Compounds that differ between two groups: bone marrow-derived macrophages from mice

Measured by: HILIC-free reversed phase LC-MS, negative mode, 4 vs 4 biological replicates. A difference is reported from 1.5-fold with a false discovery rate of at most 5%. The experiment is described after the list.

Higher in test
  Itaconic acid [30x, q=2e-08]
  Sugar alcohol [4.8x, q=0.01]
  Succinic acid [3.8x, q=0.0005]
  Phosphoenolpyruvic acid [2x, q=0.03]
  Glutathione [1.7x, q=0.04]
  2-Phosphoglyceric acid or 3-Phosphoglyceric acid [1.6x, q=0.02]

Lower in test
  Adenine [2.8x, q=0.04]
  Glutathione disulfide [2.3x, q=0.03]
  Taurine [2x, q=0.02]
  N-Formylkynurenine [1.8x, q=0.04]
  Pyruvic acid [1.8x, q=0.04]
  Glycine [1.6x, q=0.03]

The two groups: killed Listeria innocua (4 h) vs untreated. Bone marrow-derived macrophages from mice took up heat-killed Listeria innocua, a non-pathogenic Gram-positive bacterium. The bacteria had been labelled with 13C from glucose so that their carbon could be followed into host metabolism. After a brief uptake period, free bacteria were washed away, and the cells were extracted 4 hours later and compared with untreated macrophages. Itaconate is an antimicrobial and immunomodulatory metabolite that macrophages make from cis-aconitate when they are activated.

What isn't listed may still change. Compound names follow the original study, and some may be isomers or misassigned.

Itaconic acid rises about 30-fold, by far the largest of the increases found, and succinic acid also increases. Reduced glutathione goes up while glutathione disulfide falls.